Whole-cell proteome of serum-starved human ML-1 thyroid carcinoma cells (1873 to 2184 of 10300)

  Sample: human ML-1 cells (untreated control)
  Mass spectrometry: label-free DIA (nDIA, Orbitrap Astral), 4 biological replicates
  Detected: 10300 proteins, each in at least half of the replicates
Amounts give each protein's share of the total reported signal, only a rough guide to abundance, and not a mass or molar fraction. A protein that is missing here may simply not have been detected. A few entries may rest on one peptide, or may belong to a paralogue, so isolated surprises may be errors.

  Tyrosine-protein phosphatase non-receptor type 11 (PTPN11) — 83 ppm
  Cleavage stimulation factor subunit 3 (CSTF3) — 83 ppm
  Transketolase-like protein 2 (TKTL2) — 83 ppm
  Rab3 GTPase-activating protein non-catalytic subunit (RAB3GAP2) — 83 ppm
  26S proteasome non-ATPase regulatory subunit 10 (PSMD10) — 83 ppm
  cAMP-regulated phosphoprotein 19 (ARPP19) — 83 ppm
  Syndecan-4 (SDC4) — 83 ppm
  Core-binding factor subunit beta (CBFB) — 83 ppm
  Nucleobindin-2 (NUCB2) — 83 ppm
  RANBP2-like and GRIP domain-containing protein 8 (RGPD8) — 83 ppm
  Arpin (ARPIN) — 82 ppm
  Annexin A3 (ANXA3) — 82 ppm
  Sorting nexin-9 (SNX9) — 82 ppm
  Translation initiation factor eIF2B subunit delta (EIF2B4) — 82 ppm
  Aldehyde dehydrogenase family 3 member A2 (ALDH3A2) — 82 ppm
  Splicing factor 3B subunit 6 (SF3B6) — 82 ppm
  Guanine nucleotide-binding protein-like 1 (GNL1) — 82 ppm
  U6 snRNA-associated Sm-like protein LSm5 (LSM5) — 82 ppm
  Tyrosine-protein kinase Yes (YES1) — 82 ppm
  c-Myc-binding protein (MYCBP) — 82 ppm
  Transcription elongation factor SPT4 (SUPT4H1) — 82 ppm
  Phosphopentomutase (PGM2) — 82 ppm
  2',5'-phosphodiesterase 12 (PDE12) — 82 ppm
  Transcriptional regulator protein Pur-beta (PURB) — 82 ppm
  5'-AMP-activated protein kinase catalytic subunit alpha-1 (PRKAA1) — 82 ppm
  Large ribosomal subunit protein bL33m (MRPL33) — 82 ppm
  Transcription elongation regulator 1 (TCERG1) — 82 ppm
  Alanyl-tRNA editing protein Aarsd1 (AARSD1) — 82 ppm
  Tripeptidyl-peptidase 2 (TPP2) — 81 ppm
  Cytosolic Fe-S cluster assembly factor NUBP2 (NUBP2) — 81 ppm
  Omega-amidase NIT2 (NIT2) — 81 ppm
  Tyrosine--tRNA ligase, mitochondrial (YARS2) — 81 ppm
  Structural maintenance of chromosomes protein 4 (SMC4) — 81 ppm
  RNA-binding protein 4B (RBM4B) — 81 ppm
  Matrix metalloproteinase-24 (MMP24) — 81 ppm
  CCN family member 1 (CCN1) — 81 ppm
  Putative hydrolase DDAH2 (DDAH2) — 81 ppm
  Heme-binding protein 1 (HEBP1) — 81 ppm
  ADP-ribosylation factor-like protein 2 (ARL2) — 81 ppm
  Putative Polycomb group protein ASXL3 (ASXL3) — 81 ppm
  Ras-related GTP-binding protein D (RRAGD) — 81 ppm
  COP9 signalosome complex subunit 5 (COPS5) — 81 ppm
  Neurochondrin (NCDN) — 81 ppm
  Mitochondrial inner membrane protein OXA1L (OXA1L) — 81 ppm
  Hydroxymethylglutaryl-CoA synthase, cytoplasmic (HMGCS1) — 81 ppm
  Dehydrogenase/reductase SDR family member 4 (DHRS4) — 81 ppm
  Pyridoxine-5'-phosphate oxidase (PNPO) — 81 ppm
  Metastasis-associated protein MTA2 (MTA2) — 81 ppm
  Golgi to ER traffic protein 4 homolog (GET4) — 81 ppm
  Splicing factor 3A subunit 2 (SF3A2) — 80 ppm
  Cell division cycle 5-like protein (CDC5L) — 80 ppm
  Isochorismatase domain-containing protein 1 (ISOC1) — 80 ppm
  Syntaxin-7 (STX7) — 80 ppm
  Protein phosphatase 1 regulatory subunit 1C (PPP1R1C) — 80 ppm
  Serine/threonine-protein kinase Nek9 (NEK9) — 80 ppm
  Enoyl-CoA delta isomerase 2 (ECI2) — 80 ppm
  Lysine-specific histone demethylase 1A (KDM1A) — 80 ppm
  Structural maintenance of chromosomes protein 3 (SMC3) — 80 ppm
  V-type proton ATPase subunit H (ATP6V1H) — 80 ppm
  DBIRD complex subunit ZNF326 (ZNF326) — 80 ppm
  Elongator complex protein 3 (ELP3) — 79 ppm
  Calcium/calmodulin-dependent protein kinase type II subunit gamma (CAMK2G) — 79 ppm
  V-type proton ATPase subunit G 1 (ATP6V1G1) — 79 ppm
  Flotillin-2 (FLOT2) — 79 ppm
  Replication protein A 32 kDa subunit (RPA2) — 79 ppm
  ATP-binding cassette sub-family F member 2 (ABCF2) — 79 ppm
  Retinol dehydrogenase 10 (RDH10) — 79 ppm
  Transducin beta-like protein 3 (TBL3) — 79 ppm
  Carnitine O-palmitoyltransferase 1, liver isoform (CPT1A) — 79 ppm
  Huntingtin (HTT) — 79 ppm
  Thioredoxin reductase 2, mitochondrial (TXNRD2) — 79 ppm
  Integrin alpha-2 (ITGA2) — 79 ppm
  Mitochondrial dicarboxylate carrier (SLC25A10) — 79 ppm
  Cartilage-associated protein (CRTAP) — 79 ppm
  Integrin beta-5 (ITGB5) — 79 ppm
  Transmembrane protein 65 (TMEM65) — 79 ppm
  Isochorismatase domain-containing protein 2 (ISOC2) — 79 ppm
  Translation initiation factor eIF2B subunit gamma (EIF2B3) — 79 ppm
  DDRGK domain-containing protein 1 (DDRGK1) — 79 ppm
  Tax1-binding protein 3 (TAX1BP3) — 79 ppm
  Large ribosomal subunit protein bL17m (MRPL17) — 79 ppm
  Dehydrogenase/reductase SDR family member 6 (BDH2) — 79 ppm
  Neuroplastin (NPTN) — 78 ppm
  Trafficking protein particle complex subunit 3 (TRAPPC3) — 78 ppm
  Mitochondrial glutamate carrier 1 (SLC25A22) — 78 ppm
  Mitochondrial inner membrane m-AAA protease component AFG3L2 (AFG3L2) — 78 ppm
  Large ribosomal subunit protein uL11m (MRPL11) — 78 ppm
  Poly(A)-specific ribonuclease PARN (PARN) — 78 ppm
  Nuclear pore glycoprotein p62 (NUP62) — 78 ppm
  Metaxin-2 (MTX2) — 78 ppm
  Proton-coupled zinc antiporter SLC30A1 (SLC30A1) — 78 ppm
  Transmembrane protein 214 (TMEM214) — 78 ppm
  Metaxin-1 (MTX1) — 78 ppm
  CLIP-associating protein 1 (CLASP1) — 78 ppm
  Cleavage stimulation factor subunit 2 (CSTF2) — 78 ppm
  Short coiled-coil protein (SCOC) — 78 ppm
  Protein DDI1 homolog 2 (DDI2) — 78 ppm
  Oxaloacetate tautomerase FAHD2A, mitochondrial (FAHD2A) — 78 ppm
  Unconventional myosin-Ie (MYO1E) — 78 ppm
  THO complex subunit 6 (THOC6) — 78 ppm
  Procathepsin L (CTSL) — 78 ppm
  Structural maintenance of chromosomes protein 2 (SMC2) — 78 ppm
  Large ribosomal subunit protein bL34m (MRPL34) — 78 ppm
  Cullin-1 (CUL1) — 78 ppm
  Opioid growth factor receptor (OGFR) — 78 ppm
  Zinc finger CCCH domain-containing protein 15 (ZC3H15) — 78 ppm
  DNA-directed RNA polymerase II subunit RPB3 (POLR2C) — 78 ppm
  PAX3- and PAX7-binding protein 1 (PAXBP1) — 78 ppm
  Insulin-like growth factor 2 mRNA-binding protein 2 (IGF2BP2) — 77 ppm
  Long-chain fatty acid transport protein 4 (SLC27A4) — 77 ppm
  Zinc finger CCCH domain-containing protein 11A (ZC3H11A) — 77 ppm
  Synaptosomal-associated protein 29 (SNAP29) — 77 ppm
  SWI/SNF-related matrix-associated actin-dependent regulator of chromatin subfamily A member 4 (SMARCA4) — 77 ppm
  Cell adhesion molecule 1 (CADM1) — 77 ppm
  Nuclear receptor-binding protein (NRBP1) — 77 ppm
  Nuclear pore complex protein Nup133 (NUP133) — 77 ppm
  Translocating chain-associated membrane protein 1 (TRAM1) — 77 ppm
  Protein RRP5 homolog (PDCD11) — 77 ppm
  SAFB-like transcription modulator (SLTM) — 77 ppm
  Cullin-3 (CUL3) — 77 ppm
  Hepatocyte growth factor-regulated tyrosine kinase substrate (HGS) — 77 ppm
  SH3 and PX domain-containing protein 2B (SH3PXD2B) — 77 ppm
  Protein O-GlcNAcase (OGA) — 77 ppm
  Serine/threonine-protein kinase N2 (PKN2) — 77 ppm
  NFU1 iron-sulfur cluster scaffold homolog, mitochondrial (NFU1) — 77 ppm
  Ribosomal RNA processing protein 1 homolog A (RRP1) — 77 ppm
  U3 small nucleolar ribonucleoprotein protein IMP3 (IMP3) — 77 ppm
  Protein FAM162A (FAM162A) — 77 ppm
  Deoxycytidylate deaminase (DCTD) — 77 ppm
  m-AAA protease-interacting protein 1, mitochondrial (MAIP1) — 76 ppm
  Core histone macro-H2A.2 (MACROH2A2) — 76 ppm
  V-type proton ATPase subunit F (ATP6V1F) — 76 ppm
  Ester hydrolase C11orf54 (C11orf54) — 76 ppm
  Glia maturation factor beta (GMFB) — 76 ppm
  Interferon regulatory factor 2-binding protein 2 (IRF2BP2) — 76 ppm
  Growth hormone-inducible transmembrane protein (GHITM) — 76 ppm
  L-xylulose reductase (DCXR) — 76 ppm
  Ras-related protein Ral-B (RALB) — 76 ppm
  Collagen alpha-3(IX) chain (COL9A3) — 76 ppm
  Thioredoxin-related transmembrane protein 4 (TMX4) — 76 ppm
  Translation initiation factor eIF2B subunit alpha (EIF2B1) — 76 ppm
  Protein phosphatase 3 catalytic subunit alpha (PPP3CA) — 76 ppm
  Ephrin type-A receptor 2 (EPHA2) — 76 ppm
  Lysophospholipase-like protein 1 (LYPLAL1) — 76 ppm
  Uncharacterized protein C11orf98 (C11orf98) — 76 ppm
  AP-2 complex subunit alpha-2 (AP2A2) — 76 ppm
  General transcription factor IIF subunit 2 (GTF2F2) — 76 ppm
  Deoxyhypusine hydroxylase (DOHH) — 76 ppm
  Neural cell adhesion molecule L1 (L1CAM) — 75 ppm
  Tetratricopeptide repeat protein 21A (TTC21A) — 75 ppm
  Interferon-inducible double-stranded RNA-dependent protein kinase activator A (PRKRA) — 75 ppm
  Small ribosomal subunit protein uS17m (MRPS17) — 75 ppm
  Interferon-induced protein with tetratricopeptide repeats 3 (IFIT3) — 75 ppm
  Cyclin-dependent kinase 9 (CDK9) — 75 ppm
  Glutathione S-transferase theta-1 (GSTT1) — 75 ppm
  Prolyl 3-hydroxylase 3 (P3H3) — 75 ppm
  Oxysterol-binding protein-related protein 9 (OSBPL9) — 75 ppm
  U4/U6 small nuclear ribonucleoprotein Prp3 (PRPF3) — 75 ppm
  Actin-binding protein WASF2 (WASF2) — 75 ppm
  Biogenesis of lysosome-related organelles complex 1 subunit 2 (BLOC1S2) — 75 ppm
  Heat shock 70 kDa protein 4L (HSPA4L) — 75 ppm
  Ceramide synthase 2 (CERS2) — 75 ppm
  NADH dehydrogenase [ubiquinone] 1 alpha subcomplex subunit 6 (NDUFA6) — 75 ppm
  L-lactate dehydrogenase A-like 6B (LDHAL6B) — 75 ppm
  Long-chain-fatty-acid--CoA ligase 4 (ACSL4) — 75 ppm
  Creatine kinase M-type (CKM) — 75 ppm
  U3 small nucleolar RNA-interacting protein 2 (RRP9) — 75 ppm
  ADP-dependent glucokinase (ADPGK) — 75 ppm
  Cleavage and polyadenylation specificity factor subunit 1 (CPSF1) — 75 ppm
  Nicotinate-nucleotide pyrophosphorylase [carboxylating] (QPRT) — 75 ppm
  Nuclear pore complex protein Nup88 (NUP88) — 75 ppm
  Small ribosomal subunit protein bS16m (MRPS16) — 74 ppm
  Parafibromin (CDC73) — 74 ppm
  VIP36-like protein (LMAN2L) — 74 ppm
  DNA-directed RNA polymerases I and III subunit RPAC1 (POLR1C) — 74 ppm
  Vesicle-associated membrane protein 7 (VAMP7) — 74 ppm
  Cytochrome c oxidase assembly factor 3 homolog, mitochondrial (COA3) — 74 ppm
  Protein MAK16 homolog (MAK16) — 74 ppm
  NADPH:adrenodoxin oxidoreductase, mitochondrial (FDXR) — 74 ppm
  Thimet oligopeptidase (THOP1) — 74 ppm
  Deoxynucleoside triphosphate triphosphohydrolase SAMHD1 (SAMHD1) — 74 ppm
  COP9 signalosome complex subunit 3 (COPS3) — 74 ppm
  Tubulin-specific chaperone D (TBCD) — 74 ppm
  Large ribosomal subunit protein mL40 (MRPL40) — 74 ppm
  Dual specificity mitogen-activated protein kinase kinase 1 (MAP2K1) — 74 ppm
  Alternative protein MKKS (MKKS) — 74 ppm
  WD repeat-containing protein 11 (WDR11) — 74 ppm
  Vacuolar protein sorting-associated protein VTA1 homolog (VTA1) — 74 ppm
  ATP-binding cassette sub-family D member 3 (ABCD3) — 74 ppm
  Tubulin-specific chaperone E (TBCE) — 74 ppm
  Lysosomal acid lipase/cholesteryl ester hydrolase (LIPA) — 74 ppm
  Protein kish-A (TMEM167A) — 74 ppm
  Large ribosomal subunit protein mL49 (MRPL49) — 74 ppm
  Cathepsin K (CTSK) — 73 ppm
  E3 ubiquitin-protein ligase CHIP (STUB1) — 73 ppm
  Thioredoxin-related transmembrane protein 2 (TMX2) — 73 ppm
  Ankycorbin (RAI14) — 73 ppm
  THO complex subunit 3 (THOC3) — 73 ppm
  NHL repeat-containing protein 2 (NHLRC2) — 73 ppm
  Ganglioside GM2 activator (GM2A) — 73 ppm
  RanBP2-like and GRIP domain-containing protein 4 (RGPD4) — 73 ppm
  Cytochrome P450 1B1 (CYP1B1) — 73 ppm
  Cytochrome b-c1 complex subunit Rieske, mitochondrial (UQCRFS1) — 73 ppm
  Large ribosomal subunit protein uL1m (MRPL1) — 73 ppm
  Amyloid-beta precursor protein (APP) — 73 ppm
  Mitogen-activated protein kinase 3 (MAPK3) — 73 ppm
  Serine/threonine-protein kinase VRK1 (VRK1) — 73 ppm
  Ubiquitin-like-conjugating enzyme ATG3 (ATG3) — 73 ppm
  Nucleoredoxin (NXN) — 73 ppm
  Importin subunit alpha-5 (KPNA1) — 73 ppm
  U6 snRNA-associated Sm-like protein LSm4 (LSM4) — 73 ppm
  Golgin subfamily A member 2 (GOLGA2) — 73 ppm
  GDP-fucose protein O-fucosyltransferase 2 (POFUT2) — 73 ppm
  Ribosomal RNA small subunit methyltransferase NEP1 (EMG1) — 73 ppm
  Peptidyl-tRNA hydrolase 2, mitochondrial (PTRH2) — 73 ppm
  Abl interactor 2 (ABI2) — 73 ppm
  Large ribosomal subunit protein mL48 (MRPL48) — 73 ppm
  Arf-GAP domain and FG repeat-containing protein 1 (AGFG1) — 73 ppm
  Deoxyribose-phosphate aldolase (DERA) — 73 ppm
  Stearoyl-CoA desaturase (SCD) — 72 ppm
  Myc box-dependent-interacting protein 1 (BIN1) — 72 ppm
  DNA repair protein XRCC1 (XRCC1) — 72 ppm
  ER membrane protein complex subunit 5 (MMGT1) — 72 ppm
  U2 small nuclear ribonucleoprotein B'' (SNRPB2) — 72 ppm
  Death-associated protein 1 (DAP) — 72 ppm
  Pre-mRNA-splicing factor SPF27 (BCAS2) — 72 ppm
  Microtubule-actin cross-linking factor 1, isoforms 1/2/3/4/5 (MACF1) — 72 ppm
  Protein FAM50A (FAM50A) — 72 ppm
  Large ribosomal subunit protein mL64 (GADD45GIP1) — 72 ppm
  Ubiquitin carboxyl-terminal hydrolase 8 (USP8) — 72 ppm
  WD repeat-containing protein 5 (WDR5) — 72 ppm
  Heme oxygenase 2 (HMOX2) — 72 ppm
  Negative elongation factor B (NELFB) — 72 ppm
  DNA-directed RNA polymerase II subunit RPB2 (POLR2B) — 72 ppm
  Small ribosomal subunit protein mS22 (MRPS22) — 72 ppm
  Aladin (AAAS) — 72 ppm
  Putative peptidyl-tRNA hydrolase PTRHD1 (PTRHD1) — 72 ppm
  Small ribosomal subunit protein bS6m (MRPS6) — 71 ppm
  V-type proton ATPase subunit G 2 (ATP6V1G2) — 71 ppm
  Coiled-coil domain-containing protein 124 (CCDC124) — 71 ppm
  Protein SON (SON) — 71 ppm
  Endothelial protein C receptor (PROCR) — 71 ppm
  Ataxin-10 (ATXN10) — 71 ppm
  TBC1 domain family member 15 (TBC1D15) — 71 ppm
  Plasma membrane calcium-transporting ATPase 4 (ATP2B4) — 71 ppm
  Protein AHNAK2 (AHNAK2) — 71 ppm
  Protein Red (IK) — 71 ppm
  Estradiol 17-beta-dehydrogenase 11 (HSD17B11) — 71 ppm
  3-ketoacyl-CoA thiolase, peroxisomal (ACAA1) — 71 ppm
  Small ribosomal subunit protein uS9m (MRPS9) — 71 ppm
  Large ribosomal subunit protein uL4m (MRPL4) — 71 ppm
  Ribosomal biogenesis protein LAS1L (LAS1L) — 71 ppm
  FLYWCH family member 2 (FLYWCH2) — 71 ppm
  Succinate--CoA ligase [ADP-forming] subunit beta, mitochondrial (SUCLA2) — 71 ppm
  Protein FAM124A (FAM124A) — 71 ppm
  NADH dehydrogenase [ubiquinone] 1 beta subcomplex subunit 3 (NDUFB3) — 71 ppm
  ATP-binding cassette sub-family F member 3 (ABCF3) — 71 ppm
  Ubiquitin carboxyl-terminal hydrolase 39 (USP39) — 71 ppm
  Polymerase delta-interacting protein 2 (POLDIP2) — 70 ppm
  Large ribosomal subunit protein mL46 (MRPL46) — 70 ppm
  Translocation protein SEC62 (SEC62) — 70 ppm
  Cell cycle control protein 50A (TMEM30A) — 70 ppm
  Heterogeneous nuclear ribonucleoprotein H2 (HNRNPH2) — 70 ppm
  Intraflagellar transport protein 25 homolog (IFT25) — 70 ppm
  Uridine-cytidine kinase 2 (UCK2) — 70 ppm
  Ribosomal protein uL30-like (RPL7L1) — 70 ppm
  U6 snRNA-associated Sm-like protein LSm6 (LSM6) — 70 ppm
  Lactadherin (MFGE8) — 70 ppm
  Fibrillin-2 (FBN2) — 70 ppm
  DnaJ homolog subfamily C member 11 (DNAJC11) — 70 ppm
  BAG family molecular chaperone regulator 2 (BAG2) — 70 ppm
  Plasma membrane calcium-transporting ATPase 3 (ATP2B3) — 70 ppm
  GDP-fucose protein O-fucosyltransferase 1 (POFUT1) — 70 ppm
  Nuclear pore complex protein Nup85 (NUP85) — 70 ppm
  Myelin protein zero-like protein 1 (MPZL1) — 70 ppm
  Ran-binding protein 3 (RANBP3) — 70 ppm
  Cyclin-dependent kinase 5 (CDK5) — 70 ppm
  Calcium homeostasis endoplasmic reticulum protein (CHERP) — 70 ppm
  Fructose-2,6-bisphosphatase TIGAR (TIGAR) — 70 ppm
  CDGSH iron-sulfur domain-containing protein 1 (CISD1) — 70 ppm
  WD repeat-containing protein 3 (WDR3) — 69 ppm
  Cyclin-dependent kinase 16 (CDK16) — 69 ppm
  ATP synthase F(0) complex subunit a (MT-ATP6) — 69 ppm
  Ubiquitin carboxyl-terminal hydrolase 9X (USP9X) — 69 ppm
  STE20/SPS1-related proline-alanine-rich protein kinase (STK39) — 69 ppm
  Ubiquitin carboxyl-terminal hydrolase 11 (USP11) — 69 ppm
  Putative lipid scramblase CLPTM1 (CLPTM1) — 69 ppm
  ER membrane protein complex subunit 3 (EMC3) — 69 ppm
  Eukaryotic peptide chain release factor GTP-binding subunit ERF3B (GSPT2) — 69 ppm
  Multifunctional methyltransferase subunit TRM112-like protein (TRMT112) — 69 ppm
  Secretory carrier-associated membrane protein 2 (SCAMP2) — 69 ppm
  Medium-chain acyl-CoA ligase ACSF2, mitochondrial (ACSF2) — 69 ppm
  Histone deacetylase complex subunit SAP18 (SAP18) — 69 ppm
  Protein farnesyltransferase/geranylgeranyltransferase type-1 subunit alpha (FNTA) — 69 ppm
  N-sulphoglucosamine sulphohydrolase (SGSH) — 69 ppm
  Bifunctional coenzyme A synthase (COASY) — 69 ppm
  Ribonucleoside-diphosphate reductase large subunit (RRM1) — 69 ppm
  Poly(A) RNA polymerase, mitochondrial (MTPAP) — 69 ppm
  Nucleolar protein 3 (NOL3) — 69 ppm
  Replication factor C subunit 5 (RFC5) — 69 ppm
  Coronin-1A (CORO1A) — 69 ppm
  Protein transport protein Sec16A (SEC16A) — 69 ppm
  Serpin B8 (SERPINB8) — 69 ppm
  GTPase-activating protein and VPS9 domain-containing protein 1 (GAPVD1) — 69 ppm
  Tapasin (TAPBP) — 69 ppm
  Exocyst complex component 4 (EXOC4) — 69 ppm
  Charged multivesicular body protein 4a (CHMP4A) — 69 ppm
  Protein VAC14 homolog (VAC14) — 69 ppm
  Serine--tRNA ligase, mitochondrial (SARS2) — 68 ppm
  Muscleblind-like protein 1 (MBNL1) — 68 ppm
  FAST kinase domain-containing protein 4 (TBRG4) — 68 ppm
  Zinc finger protein 675 (ZNF675) — 68 ppm